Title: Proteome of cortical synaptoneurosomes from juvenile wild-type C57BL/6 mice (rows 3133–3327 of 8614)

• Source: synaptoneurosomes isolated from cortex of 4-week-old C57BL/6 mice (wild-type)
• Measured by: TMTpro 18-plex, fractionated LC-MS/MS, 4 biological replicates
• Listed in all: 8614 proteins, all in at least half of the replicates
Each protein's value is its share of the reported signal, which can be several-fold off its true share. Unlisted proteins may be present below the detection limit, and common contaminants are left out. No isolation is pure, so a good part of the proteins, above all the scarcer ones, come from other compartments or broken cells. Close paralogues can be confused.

Pygl (Glycogen phosphorylase, liver form): 72 ppm, known location: cytoplasm and cytosol; Atpaf1 (ATP synthase mitochondrial F1 complex assembly factor 1): 72 ppm, known location: mitochondrion; Snrpa (U1 small nuclear ribonucleoprotein A): 71 ppm, known location: nucleus; Ago1 (Protein argonaute-1): 71 ppm, known location: cytoplasm and p-body; Aprt (Adenine phosphoribosyltransferase): 71 ppm, known location: cytoplasm; Dcun1d1 (DCN1-like protein 1): 71 ppm, known location: nucleus and cytoplasm; Nup88 (Nuclear pore complex protein Nup88): 71 ppm, known location: nucleus and nuclear pore complex; Naga (Alpha-N-acetylgalactosaminidase): 71 ppm, known location: lysosome; Ubfd1 (Ubiquitin domain-containing protein UBFD1): 71 ppm; Naca (Nascent polypeptide-associated complex subunit alpha): 71 ppm, known location: cytoplasm and nucleus; Map4k5 (Mitogen-activated protein kinase kinase kinase kinase 5): 71 ppm, known location: cytoplasm.
Snx25 (Sorting nexin-25): 71 ppm, known location: endosome membrane; Stum (Protein stum homolog): 71 ppm, known location: membrane; Glb1 (Beta-galactosidase): 71 ppm, known location: lysosome; Drp2 (Dystrophin-related protein 2): 71 ppm, known location: postsynaptic density and cell projection; Dvl1 (Segment polarity protein dishevelled homolog DVL-1): 71 ppm, known location: cell membrane and cytoplasm; Rplp2 (Large ribosomal subunit protein P2): 71 ppm; Rundc3a (RUN domain-containing protein 3A): 71 ppm; Strip2 (Striatin-interacting proteins 2): 71 ppm, known location: cytoplasm; Eif3f (Eukaryotic translation initiation factor 3 subunit F): 71 ppm, known location: cytoplasm; Dctn6 (Dynactin subunit 6): 71 ppm, known location: cytoplasm and cytoskeleton; Msra (Mitochondrial peptide methionine sulfoxide reductase): 71 ppm, known location: mitochondrion and cytoplasm.
Ngly1 (Peptide-N(4)-(N-acetyl-beta-glucosaminyl)asparagine amidase): 71 ppm, known location: cytoplasm; Ppm1b (Protein phosphatase 1B): 71 ppm; Kirrel3 (Kin of IRRE-like protein 3): 71 ppm, known location: cell membrane and cell projection; Xpr1 (Solute carrier family 53 member 1): 71 ppm, known location: cell membrane; Mtmr6 (Phosphatidylinositol-3,5-bisphosphate 3-phosphatase MTMR6): 71 ppm, known location: cytoplasm and endoplasmic reticulum; Pls1 (Plastin-1): 71 ppm, known location: cytoplasm and cell projection; Ctsa (Lysosomal protective protein): 71 ppm, known location: lysosome; Ankmy2 (Ankyrin repeat and MYND domain-containing protein 2): 71 ppm, known location: cell projection and cilium; Rufy2 (RUN and FYVE domain-containing protein 2): 71 ppm, known location: nucleus; Abcc4 (ATP-binding cassette sub-family C member 4): 71 ppm, known location: basolateral cell membrane and apical cell membrane; Pgm2 (Phosphopentomutase): 71 ppm, known location: cytoplasm and cytosol.
Wwc2 (Protein WWC2): 71 ppm, known location: cytoplasm and cytosol; Ptpn4 (Tyrosine-protein phosphatase non-receptor type 4): 71 ppm, known location: cell membrane and cytoplasm; Ranbp1 (Ran-specific GTPase-activating protein): 71 ppm; Grip2 (Glutamate receptor interacting protein 2): 71 ppm; Pdzd2 (PDZ domain-containing protein 2): 71 ppm; Inppl1 (Phosphatidylinositol 3,4,5-trisphosphate 5-phosphatase 2): 71 ppm, known location: cytoplasm and cytosol; Cox15 (Heme A synthase COX15): 71 ppm, known location: mitochondrion; Cds2 (Phosphatidate cytidylyltransferase 2): 71 ppm, known location: endoplasmic reticulum; Wdr26 (WD repeat-containing protein 26): 71 ppm, known location: cytoplasm and nucleus; Sart3 (Spliceosome associated factor 3, U4/U6 recycling protein): 70 ppm, known location: nucleus and nucleoplasm; Rtkn (Rhotekin): 70 ppm.
Fars2 (Phenylalanine--tRNA ligase, mitochondrial): 70 ppm, known location: mitochondrion; Aip (AH receptor-interacting protein): 70 ppm, known location: cytoplasm; Lrfn5 (Leucine-rich repeat and fibronectin type-III domain-containing protein 5): 70 ppm, known location: membrane; Tomm34 (Mitochondrial import receptor subunit TOM34): 70 ppm, known location: cytoplasm and mitochondrion; Serpine2 (Glia-derived nexin): 70 ppm, known location: secreted and extracellular space; Hars2 (Histidine--tRNA ligase, mitochondrial): 70 ppm, known location: mitochondrion; Ptpn3 (Tyrosine-protein phosphatase non-receptor type 3): 70 ppm, known location: cell membrane and cytoplasm; Grid2 (Glutamate receptor ionotropic, delta-2): 70 ppm, known location: postsynaptic cell membrane; Trappc13 (Trafficking protein particle complex subunit 13): 70 ppm; Pfdn6 (Prefoldin subunit 6): 70 ppm; Mrpl49 (Large ribosomal subunit protein mL49): 70 ppm, known location: mitochondrion.
Rac3 (Ras-related C3 botulinum toxin substrate 3): 70 ppm, known location: cytoplasm and endomembrane system; Lactb2 (Endoribonuclease LACTB2): 70 ppm, known location: mitochondrion; Ghitm (Growth hormone-inducible transmembrane protein): 70 ppm, known location: mitochondrion; Chmp2a (Charged multivesicular body protein 2a): 70 ppm, known location: late endosome membrane and cytoplasm; Atp5me (ATP synthase F(0) complex subunit e, mitochondrial): 70 ppm, known location: mitochondrion; Hivep2 (Transcription factor HIVEP2): 70 ppm, known location: nucleus; Rp2 (Protein XRP2): 70 ppm, known location: cell membrane and cell projection; Psme1 (Proteasome activator complex subunit 1): 70 ppm; Slc8a3 (Sodium/calcium exchanger 3): 70 ppm, known location: cell membrane and perikaryon; Trmt10c (tRNA methyltransferase 10 homolog C): 70 ppm, known location: mitochondrion; Stam2 (Signal transducing adapter molecule 2): 70 ppm, known location: cytoplasm and early endosome membrane.
Kiaa0319l (Dyslexia-associated protein KIAA0319-like protein): 70 ppm, known location: cytoplasmic granule membrane and Golgi; Ap3m1 (AP-3 complex subunit mu-1): 70 ppm, known location: Golgi and cytoplasmic vesicle membrane; Wwc1 (Protein KIBRA): 70 ppm, known location: cytoplasm and perinuclear region; Tbc1d22b (TBC1 domain family, member 22B): 70 ppm; Akap1 (A-kinase anchor protein 1, mitochondrial): 70 ppm, known location: mitochondrion and endoplasmic reticulum; Ipo11 (Importin-11): 70 ppm, known location: cytoplasm and nucleus; Slc12a9 (Solute carrier family 12 member 9): 70 ppm, known location: cell membrane and lysosome; Numb (Protein numb homolog): 69 ppm, known location: cell membrane and endosome membrane; Lhpp (Phospholysine phosphohistidine inorganic pyrophosphate phosphatase): 69 ppm, known location: cytoplasm and nucleus; Ttyh3 (Protein tweety homolog 3): 69 ppm, known location: cell membrane; Wdr81 (WD repeat-containing protein 81): 69 ppm, known location: early endosome membrane and late endosome membrane.
Tor1aip1 (Torsin-1A-interacting protein 1): 69 ppm, known location: nucleus; Mcat (Malonyl-CoA-acyl carrier protein transacylase, mitochondrial): 69 ppm, known location: mitochondrion; Ano8 (Anoctamin-8): 69 ppm, known location: cell membrane; Mroh1 (Maestro heat-like repeat-containing protein family member 1): 69 ppm, known location: lysosome; Pla2g7 (Platelet-activating factor acetylhydrolase): 69 ppm, known location: secreted and extracellular space; Tubg1 (Tubulin gamma-1 chain): 69 ppm, known location: cytoplasm and cytoskeleton; Tsnax (Translin-associated protein X): 69 ppm, known location: cytoplasm and perinuclear region; Myl6b (Myosin light chain 6B): 69 ppm; Ube2h (Ubiquitin-conjugating enzyme E2 H): 69 ppm; Abhd17b (Alpha/beta hydrolase domain-containing protein 17B): 69 ppm, known location: cell membrane and recycling endosome membrane; Trappc6b (Trafficking protein particle complex subunit 6B): 69 ppm, known location: Golgi and endoplasmic reticulum.
Surf1 (Surfeit locus protein 1): 69 ppm, known location: mitochondrion; Tubgcp3 (Gamma-tubulin complex component 3): 69 ppm, known location: cytoplasm and cytoskeleton; Eif3m (Eukaryotic translation initiation factor 3 subunit M): 69 ppm, known location: cytoplasm; Sec23ip (SEC23-interacting protein): 69 ppm, known location: cytoplasmic vesicle and copii-coated vesicle membrane; Ntrk3 (NT-3 growth factor receptor): 69 ppm, known location: membrane; Fbll1 (RNA 2'-O-methyltransferase FBLL1): 69 ppm, known location: nucleus and nucleolus; Lima1 (LIM domain and actin-binding protein 1): 69 ppm, known location: cytoplasm and cell junction; Lbr (Delta(14)-sterol reductase LBR): 69 ppm, known location: nucleus and cytoplasm; Usp10 (Ubiquitin carboxyl-terminal hydrolase 10): 69 ppm, known location: cytoplasm and nucleus; Marcksl1 (MARCKS-related protein): 69 ppm, known location: cytoplasm and cytoskeleton; Spock2 (Testican-2): 69 ppm, known location: secreted and extracellular space.
Os9 (Protein OS-9): 69 ppm, known location: endoplasmic reticulum; Tpp1 (Tripeptidyl-peptidase 1): 69 ppm, known location: lysosome and melanosome; Ttl (Tubulin--tyrosine ligase): 69 ppm; Mrpl28 (Large ribosomal subunit protein bL28m): 69 ppm, known location: mitochondrion; Slitrk4 (SLIT and NTRK-like protein 4): 69 ppm, known location: membrane and cell membrane; Sec62 (Translocation protein SEC62): 69 ppm, known location: endoplasmic reticulum; Chmp1a (Charged multivesicular body protein 1a): 69 ppm, known location: cytoplasm and endosome membrane; Pcm1 (Pericentriolar material 1 protein): 69 ppm, known location: cytoplasm and cytoskeleton; Doc2a (Double C2-like domain-containing protein alpha): 69 ppm, known location: cytoplasmic vesicle and secretory vesicle; Ptp4a2 (Protein tyrosine phosphatase type IVA 2): 69 ppm, known location: cell membrane and early endosome; Pfdn4 (Prefoldin subunit 4): 69 ppm.
Nudt11/Nudt10 (Diphosphoinositol polyphosphate phosphohydrolase 3-beta): 69 ppm, known location: cytoplasm; Lin7c (Protein lin-7 homolog C): 69 ppm, known location: cell membrane and basolateral cell membrane; Actg1 (Actin, cytoplasmic 2): 68 ppm, known location: cytoplasm and cytoskeleton; Grm8 (Glutamate receptor, metabotropic 8): 68 ppm; Fam210a (Protein FAM210A): 68 ppm, known location: membrane and mitochondrion; Atox1 (Copper transport protein ATOX1): 68 ppm; Mrpl1 (Large ribosomal subunit protein uL1m): 68 ppm, known location: mitochondrion; Golga7 (Golgin subfamily A member 7): 68 ppm, known location: Golgi; Magoh (Protein mago nashi homolog): 68 ppm, known location: nucleus and cytoplasm; Svop (Synaptic vesicle 2-related protein): 68 ppm, known location: cytoplasmic vesicle and secretory vesicle; Vipas39 (Spermatogenesis-defective protein 39 homolog): 68 ppm, known location: cytoplasm and cytoplasmic vesicle.
Rgs7bp (Regulator of G-protein signaling 7-binding protein): 68 ppm, known location: nucleus and cytoplasm; Sphk2 (Sphingosine kinase 2): 68 ppm, known location: lysosome and cytoplasm; Ccz1 (Vacuolar fusion protein CCZ1 homolog): 68 ppm, known location: lysosome; Usp35 (Ubiquitin carboxyl-terminal hydrolase): 68 ppm; Pcdhac2 (Protocadherin alpha C2): 68 ppm; Lrrc8b (Volume-regulated anion channel subunit LRRC8B): 68 ppm, known location: cell membrane and endoplasmic reticulum; Nyap2 (Neuronal tyrosine-phosphorylated phosphoinositide-3-kinase adapter 2): 68 ppm; Rps12 (Small ribosomal subunit protein eS12): 68 ppm, known location: nucleus and nucleolus; Mertk (Tyrosine-protein kinase Mer): 68 ppm, known location: cell membrane; Zdhhc8 (Palmitoyltransferase ZDHHC8): 68 ppm, known location: Golgi and mitochondrion; Tbl2 (Transducin beta-like protein 2): 68 ppm.
Rab15 (Ras-related protein Rab-15): 68 ppm, known location: cell membrane; Lrrfip2 (Leucine-rich repeat flightless-interacting protein 2): 68 ppm; Snx13 (Sorting nexin-13): 68 ppm, known location: early endosome membrane; Nat14 (Probable N-acetyltransferase 14): 68 ppm, known location: membrane; Acbd6 (Acyl-CoA-binding domain-containing protein 6): 68 ppm, known location: cytoplasm and nucleus; Trip11 (Thyroid hormone receptor interactor 11): 68 ppm; Emc3 (ER membrane protein complex subunit 3): 68 ppm, known location: endoplasmic reticulum; Brk1 (Protein BRICK1): 68 ppm, known location: cytoplasm and cytoskeleton; Ppp1r3f (Protein phosphatase 1 regulatory subunit 3F): 68 ppm, known location: membrane; Mapk8 (Mitogen-activated protein kinase 8): 68 ppm, known location: cytoplasm and nucleus; Slc39a6 (Zinc transporter ZIP6): 68 ppm, known location: cell membrane and cell projection.
Jam3 (Junctional adhesion molecule C): 68 ppm, known location: cell membrane and cell junction; Reep1 (Receptor expression-enhancing protein 1): 68 ppm, known location: membrane and mitochondrion; Fads1 (Acyl-CoA (8-3)-desaturase): 68 ppm, known location: endoplasmic reticulum and mitochondrion; Abcb9 (ABC-type oligopeptide transporter ABCB9): 68 ppm, known location: lysosome; Cdh12 (Cadherin-12): 68 ppm, known location: cell membrane; Tomm22 (Mitochondrial import receptor subunit TOM22 homolog): 67 ppm, known location: mitochondrion; Nat10 (RNA cytidine acetyltransferase): 67 ppm, known location: nucleus and nucleolus; Kcnn2 (Small conductance calcium-activated potassium channel protein 2): 67 ppm, known location: membrane and cytoplasm; Gnai3 (Guanine nucleotide-binding protein G(i) subunit alpha-3): 67 ppm, known location: cytoplasm and cell membrane; Eif3g (Eukaryotic translation initiation factor 3 subunit G): 67 ppm, known location: cytoplasm and nucleus; Amot (Angiomotin): 67 ppm, known location: cell junction and tight junction.
Rpl29 (Large ribosomal subunit protein eL29): 67 ppm, known location: cytoplasm; Cfap36 (Cilia- and flagella-associated protein 36): 67 ppm, known location: nucleus and cytoplasm; Foxred1 (FAD-dependent oxidoreductase domain-containing protein 1): 67 ppm, known location: mitochondrion; Dennd5a (DENN domain-containing protein 5A): 67 ppm, known location: Golgi; Akap8l (A-kinase anchor protein 8-like): 67 ppm, known location: nucleus and pml body; Urod (Uroporphyrinogen decarboxylase): 67 ppm, known location: cytoplasm and cytosol; Rpl35 (Large ribosomal subunit protein uL29): 67 ppm, known location: cytoplasm; Arhgef18 (Rho guanine nucleotide exchange factor 18): 67 ppm, known location: cytoplasm and cytoskeleton; Psmd8 (26S proteasome non-ATPase regulatory subunit 8): 67 ppm; Plbd2 (Putative phospholipase B-like 2): 67 ppm, known location: lysosome; Mrpl21 (Large ribosomal subunit protein bL21m): 67 ppm, known location: mitochondrion.
Seh1l (Nucleoporin SEH1): 67 ppm, known location: chromosome and centromere; Sun2 (SUN domain-containing protein 2): 67 ppm, known location: nucleus and endosome membrane; Sap18 (Histone deacetylase complex subunit SAP18): 67 ppm, known location: nucleus and cytoplasm; Mrrf (Ribosome-recycling factor, mitochondrial): 67 ppm, known location: mitochondrion; Hccs (Holocytochrome c-type synthase): 67 ppm, known location: mitochondrion and membrane; Hsd17b8 ((3R)-3-hydroxyacyl-CoA dehydrogenase): 67 ppm, known location: mitochondrion; Pex14 (Peroxisomal membrane protein PEX14): 67 ppm, known location: peroxisome; Tbr1 (T-box brain protein 1): 67 ppm, known location: nucleus; Abtb3 (Ankyrin repeat- and BTB/POZ domain-containing protein 3): 67 ppm, known location: membrane; Rabgef1 (Rab5 GDP/GTP exchange factor): 67 ppm, known location: cytoplasm and early endosome; Nf2 (Merlin): 67 ppm, known location: cell membrane and cell projection.
Ston2 (Stonin-2): 67 ppm, known location: cytoplasm and membrane; Cacna1i (Voltage-dependent T-type calcium channel subunit alpha): 67 ppm; Mrpl45 (Large ribosomal subunit protein mL45): 67 ppm, known location: mitochondrion; Map3k4 (Mitogen-activated protein kinase kinase kinase 4): 67 ppm, known location: cytoplasm and perinuclear region; Kcnj3 (G protein-activated inward rectifier potassium channel 1): 66 ppm, known location: membrane; Rpl9 (Large ribosomal subunit protein uL6): 66 ppm, known location: cytoplasm; Apc2 (Adenomatous polyposis coli protein 2): 66 ppm, known location: cytoplasm and cytoskeleton; Mvp (Major vault protein): 66 ppm, known location: cytoplasm and nucleus; Maged1 (Melanoma-associated antigen D1): 66 ppm, known location: nucleus and cytoplasm; Tesc (Calcineurin B homologous protein 3): 66 ppm, known location: nucleus and cytoplasm; Ano10 (Anoctamin-10): 66 ppm, known location: cell membrane.
H2bu2/H2bc26 (H2B.U histone 2): 66 ppm, known location: nucleus and chromosome; Usp25 (Ubiquitin carboxyl-terminal hydrolase 25): 66 ppm, known location: cytoplasm and nucleus; Gnb4 (Guanine nucleotide-binding protein subunit beta-4): 66 ppm; Pnma8b (PNMA family member 8B): 66 ppm; Aftph (Aftiphilin): 66 ppm, known location: cytoplasm and perinuclear region; Rmc1 (Regulator of MON1-CCZ1 complex): 66 ppm, known location: lysosome and late endosome membrane; Pbdc1 (Protein PBDC1): 66 ppm; Cbx3 (Chromobox protein homolog 3): 66 ppm, known location: nucleus.